## Trypsin epsilon (epsilonTry) in Drosophila melanogaster [P35005]

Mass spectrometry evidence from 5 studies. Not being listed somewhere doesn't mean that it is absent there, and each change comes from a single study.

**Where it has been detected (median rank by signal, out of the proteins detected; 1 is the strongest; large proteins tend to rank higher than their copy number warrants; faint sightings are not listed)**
• midgut: #800 of 1900 (2 studies, 420 to 1200)
• larva: #2000 of 5100 (2 studies, 1200 to 2900)

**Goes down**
• dissected guts of adult male Drosophila melanogaster; P. entomophila infection (6 h) vs uninfected: 4-fold (n=5)
• dissected guts of adult male Drosophila melanogaster; P. entomophila infection (16 h) vs uninfected: 18-fold (n=5)
• dissected guts of adult female Drosophila melanogaster; P. entomophila infection (16 h) vs uninfected: 26-fold (n=5)